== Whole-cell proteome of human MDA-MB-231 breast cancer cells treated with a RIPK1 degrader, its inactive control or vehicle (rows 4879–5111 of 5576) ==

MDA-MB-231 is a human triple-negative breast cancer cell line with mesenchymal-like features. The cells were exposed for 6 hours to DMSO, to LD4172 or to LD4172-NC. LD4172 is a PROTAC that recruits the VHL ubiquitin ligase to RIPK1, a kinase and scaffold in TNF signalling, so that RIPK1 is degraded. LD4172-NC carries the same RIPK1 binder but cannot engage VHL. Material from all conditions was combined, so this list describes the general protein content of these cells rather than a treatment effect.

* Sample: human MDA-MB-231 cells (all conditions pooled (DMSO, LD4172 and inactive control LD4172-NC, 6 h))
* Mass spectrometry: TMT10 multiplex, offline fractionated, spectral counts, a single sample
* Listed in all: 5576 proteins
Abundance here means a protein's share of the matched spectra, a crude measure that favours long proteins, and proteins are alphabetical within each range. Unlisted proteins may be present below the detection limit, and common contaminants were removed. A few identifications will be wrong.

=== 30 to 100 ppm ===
Gene name,Description
ACD,Adrenocortical dysplasia protein homolog
ACTR10,Actin-related protein 10
ACTR3B,Actin-related protein 3B
ACTR5,Actin-related protein 5
AFMID,Kynurenine formamidase
AGR2,Anterior gradient protein 2 homolog
AK3,"GTP:AMP phosphotransferase AK3, mitochondrial"
ALAS1,"5-aminolevulinate synthase, non-specific, mitochondrial"
ALG1,Chitobiosyldiphosphodolichol beta-mannosyltransferase
ANKRD39,Ankyrin repeat domain-containing protein 39
ANP32B,Acidic leucine-rich nuclear phosphoprotein 32 family member B
AP5S1,AP-5 complex subunit sigma-1
APLF,Aprataxin and PNK-like factor
ARL2,ADP-ribosylation factor-like protein 2
ARMCX1,Armadillo repeat-containing X-linked protein 1
ARMCX2,Armadillo repeat-containing X-linked protein 2
ARPC3,Actin-related protein 2/3 complex subunit 3
ATAD3B,ATPase family AAA domain-containing protein 3B
ATP5MG,"ATP synthase F(0) complex subunit g, mitochondrial"
ATP6V0A4,V-type proton ATPase 116 kDa subunit a 4
B4GALT3,"Beta-1,4-galactosyltransferase 3"
BAG5,BAG family molecular chaperone regulator 5
BORCS5,BLOC-1-related complex subunit 5
BTBD9,BTB/POZ domain-containing protein 9
C1orf52,UPF0690 protein C1orf52
C5orf24,UPF0461 protein C5orf24
C9orf40,Uncharacterized protein C9orf40
CAB39L,Calcium-binding protein 39-like
CARD6,Caspase recruitment domain-containing protein 6
CARHSP1,Calcium-regulated heat-stable protein 1
CASP1,Caspase-1
CCNY,Cyclin-Y
CDK4,Cyclin-dependent kinase 4
CDKN2C,Cyclin-dependent kinase 4 inhibitor C
CENPV,Centromere protein V
CGN,Cingulin
CHCHD1,Small ribosomal subunit protein mS37
CHCHD7,Coiled-coil-helix-coiled-coil-helix domain-containing protein 7
CHEK2,Serine/threonine-protein kinase Chk2
CHST14,Carbohydrate sulfotransferase 14
CISD1,CDGSH iron-sulfur domain-containing protein 1
CLDN4,Claudin-4
CLDND1,Claudin domain-containing protein 1
COMT,Catechol O-methyltransferase
COPS5,COP9 signalosome complex subunit 5
COX7C,"Cytochrome c oxidase subunit 7C, mitochondrial"
CPA4,Carboxypeptidase A4
CSNK1A1,Casein kinase I isoform alpha
DDTL/DDT,D-dopachrome decarboxylase-like protein
DENND2A,DENN domain-containing protein 2A
DNAJC15,DnaJ homolog subfamily C member 15
DPH6,Diphthine--ammonia ligase
DTD1,D-aminoacyl-tRNA deacylase 1
DVL3,Segment polarity protein dishevelled homolog DVL-3
EIF1B/EIF1,Eukaryotic translation initiation factor 1b
ENOPH1,Enolase-phosphatase E1
FADS3,Fatty acid desaturase 3
FAM76B,Protein FAM76B
FBN2,Fibrillin-2
FBXL12,F-box/LRR-repeat protein 12
FEM1B,Protein fem-1 homolog B
FZD6,Frizzled-6
GEMIN6,Gem-associated protein 6
GET1,Guided entry of tail-anchored proteins factor 1
GLRX,Glutaredoxin-1
GMEB2,Glucocorticoid modulatory element-binding protein 2
GNB1L,Guanine nucleotide-binding protein subunit beta-like protein 1
GNB2,Guanine nucleotide-binding protein G(I)/G(S)/G(T) subunit beta-2
GON7,EKC/KEOPS complex subunit GON7
GPAM,"Glycerol-3-phosphate acyltransferase 1, mitochondrial"
HACD2,Very-long-chain (3R)-3-hydroxyacyl-CoA dehydratase 2
HID1,Protein HID1
HSBP1,Heat shock factor-binding protein 1
HSDL1,Inactive hydroxysteroid dehydrogenase-like protein 1
HSPB8,Heat shock protein beta-8
IFT27,Intraflagellar transport protein 27 homolog
IMP4,U3 small nucleolar ribonucleoprotein protein IMP4
IMPA2,Inositol monophosphatase 2
IMPACT,Protein IMPACT
ING2,Inhibitor of growth protein 2
INTS14,Integrator complex subunit 14
IP6K1,Inositol hexakisphosphate kinase 1
JADE1,Protein Jade-1
JCAD,Junctional cadherin 5-associated protein
JPH2,Junctophilin-2
KANSL3,KAT8 regulatory NSL complex subunit 3
KATNBL1,KATNB1-like protein 1
KDM3A,Lysine-specific demethylase 3A
KLHDC2,Kelch domain-containing protein 2
KNSTRN,Small kinetochore-associated protein
L3MBTL3,Lethal(3)malignant brain tumor-like protein 3
LCMT1,Leucine carboxyl methyltransferase 1
LRRC42,Leucine-rich repeat-containing protein 42
LRRC8E,Volume-regulated anion channel subunit LRRC8E
LSM7,U6 snRNA-associated Sm-like protein LSm7
LYPLA1,Acyl-protein thioesterase 1
MAML2,Mastermind-like protein 2
MAOB,Amine oxidase [flavin-containing] B
MARCHF5,E3 ubiquitin-protein ligase MARCHF5
MARCHF6,E3 ubiquitin-protein ligase MARCHF6
MEAF6,Chromatin modification-related protein MEAF6
MEAK7,MTOR-associated protein MEAK7
MED18,Mediator of RNA polymerase II transcription subunit 18
MICOS10,MICOS complex subunit MIC10
MMACHC,Cyanocobalamin reductase / alkylcobalamin dealkylase
MOB2,MOB kinase activator 2
MOSPD2,Motile sperm domain-containing protein 2
MPC1,Mitochondrial pyruvate carrier 1
MRFAP1,MORF4 family-associated protein 1
MRPL2,Large ribosomal subunit protein uL2m
MRPL41,Large ribosomal subunit protein mL41
MRPL54,Large ribosomal subunit protein mL54
MRPS33,Small ribosomal subunit protein mS33
MRTFB,Myocardin-related transcription factor B
MTF2,Metal-response element-binding transcription factor 2
MTG2,Mitochondrial ribosome-associated GTPase 2
MTHFR,Methylenetetrahydrofolate reductase (NADPH)
MTIF3,"Translation initiation factor IF-3, mitochondrial"
MTMR14,"Phosphatidylinositol-3,5-bisphosphate 3-phosphatase MTMR14"
MTUS1,Microtubule-associated tumor suppressor 1
NAPB,Beta-soluble NSF attachment protein
NARS2,Asparaginyl-tRNA synthetase
NAXD,ATP-dependent (S)-NAD(P)H-hydrate dehydratase
NDUFA5,NADH dehydrogenase [ubiquinone] 1 alpha subcomplex subunit 5
NDUFS7,"NADH dehydrogenase [ubiquinone] iron-sulfur protein 7, mitochondrial"
NIP7,60S ribosome subunit biogenesis protein NIP7 homolog
NIPA1,Magnesium transporter NIPA1
NRBP1,Nuclear receptor-binding protein
NTPCR,Cancer-related nucleoside-triphosphatase
NUDT1,Oxidized purine nucleoside triphosphate hydrolase
NUDT16,U8 snoRNA-decapping enzyme
O60344,Endothelin-converting enzyme 2
OTUD3,OTU domain-containing protein 3
OTUD5,OTU domain-containing protein 5
PAXBP1,PAX3- and PAX7-binding protein 1
PAXIP1,PAX-interacting protein 1
PFDN1,Prefoldin subunit 1
PFDN6,Prefoldin subunit 6
PHLDA1,Pleckstrin homology-like domain family A member 1
PIGU,GPI-anchor transamidase component PIGU
PLEKHA2,Pleckstrin homology domain-containing family A member 2
PLXND1,Plexin-D1
POLE4,DNA polymerase epsilon subunit 4
POLG2,DNA polymerase subunit gamma-2
PPP1R14B,Protein phosphatase 1 regulatory subunit 14B
PRCP,Lysosomal Pro-X carboxypeptidase
PRKAG2,5'-AMP-activated protein kinase subunit gamma-2
PRR12,Proline-rich protein 12
PRXL2B,Prostamide/prostaglandin F synthase
PSMB4,Proteasome subunit beta type-4
PSMB9,Proteasome subunit beta type-9
PSMG4,Proteasome assembly chaperone 4
PTBP2,Polypyrimidine tract-binding protein 2
PTRH2,"Peptidyl-tRNA hydrolase 2, mitochondrial"
QTRT2,Queuine tRNA-ribosyltransferase accessory subunit 2
RAB1B,Ras-related protein Rab-1B
RAB4B,Ras-related protein Rab-4B
RAD54L2,Helicase ARIP4
RALB,Ras-related protein Ral-B
RBBP7,Histone-binding protein RBBP7
RBM42,RNA-binding protein 42
RBPMS,RNA-binding protein with multiple splicing
REEP6,Receptor expression-enhancing protein 6
RMC1,Regulator of MON1-CCZ1 complex
RNF113A,E3 ubiquitin-protein ligase RNF113A
RNF115,E3 ubiquitin-protein ligase RNF115
RNF6,E3 ubiquitin-protein ligase RNF6
RPL22L1,Ribosomal protein eL22-like
RPL7L1,Ribosomal protein uL30-like
SAP130,Histone deacetylase complex subunit SAP130
SCLY,Selenocysteine lyase
SCRN2,Secernin-2
SDF2,Stromal cell-derived factor 2
SERGEF,Secretion-regulating guanine nucleotide exchange factor
SERINC1,Serine incorporator 1
SHANK2,SH3 and multiple ankyrin repeat domains protein 2
SKIC8,Superkiller complex protein 8
SLC35F6,Solute carrier family 35 member F6
SLC7A11,Cystine/glutamate transporter
SLC7A6OS,Probable RNA polymerase II nuclear localization protein SLC7A6OS
SLC9A1,Sodium/hydrogen exchanger 1
SLIRP,"SRA stem-loop-interacting RNA-binding protein, mitochondrial"
SMIM20,Small integral membrane protein 20
SMNDC1,Survival of motor neuron-related-splicing factor 30
SMYD3,Histone-lysine N-methyltransferase SMYD3
SPC25,Kinetochore protein Spc25
STRIP2,Striatin-interacting protein 2
SZRD1,SUZ RNA-binding domain-containing
TBC1D16,TBC1 domain family member 16
TBC1D24,TBC1 domain family member 24
TEX30,Testis-expressed protein 30
THG1L,Probable tRNA(His) guanylyltransferase
TIMELESS,Protein timeless homolog
TIMM10B,Mitochondrial import inner membrane translocase subunit Tim10 B
TIMM13,Mitochondrial import inner membrane translocase subunit Tim13
TIMM9,Mitochondrial import inner membrane translocase subunit Tim9
TIPIN,TIMELESS-interacting protein
TLR2,Toll-like receptor 2
TMCO1,Calcium load-activated calcium channel
TMEM167B,Protein kish-B
TMEM179B,Transmembrane protein 179B
TMEM87B,Transmembrane protein 87B
TMEM97,Sigma intracellular receptor 2
TMX4,Thioredoxin-related transmembrane protein 4
TPCN1,Two pore channel protein 1
TRAPPC2L,Trafficking protein particle complex subunit 2-like protein
TRERF1,Transcriptional-regulating factor 1
TRIM2,Tripartite motif-containing protein 2
TRIM5,Tripartite motif-containing protein 5
TSPAN3,Tetraspanin-3
TTC7A,Tetratricopeptide repeat protein 7A
TTC9C,Tetratricopeptide repeat protein 9C
TUBGCP4,Gamma-tubulin complex component 4
TUT1,Speckle targeted PIP5K1A-regulated poly(A) polymerase
TXNRD2,"Thioredoxin reductase 2, mitochondrial"
TYSND1,Peroxisomal leader peptide-processing protease
UBFD1,Ubiquitin domain-containing protein UBFD1
UBIAD1,UbiA prenyltransferase domain-containing protein 1
UBL4A,Ubiquitin-like protein 4A
UTP18,U3 small nucleolar RNA-associated protein 18 homolog
VCF1,Protein VCF1
VKORC1L1,Vitamin K epoxide reductase complex subunit 1-like protein 1
VPS25,Vacuolar protein-sorting-associated protein 25
VPS26C,Vacuolar protein sorting-associated protein 26C
WARS2,"Tryptophan--tRNA ligase, mitochondrial"
WDR37,WD repeat-containing protein 37
WDR45,WD repeat domain phosphoinositide-interacting protein 4
WDR45B,WD repeat domain phosphoinositide-interacting protein 3
WIPF1,WAS/WASL-interacting protein family member 1
WWTR1,WW domain-containing transcription regulator protein 1
ZFAND6,AN1-type zinc finger protein 6
ZNF207,BUB3-interacting and GLEBS motif-containing protein ZNF207
ZNF346,Zinc finger protein 346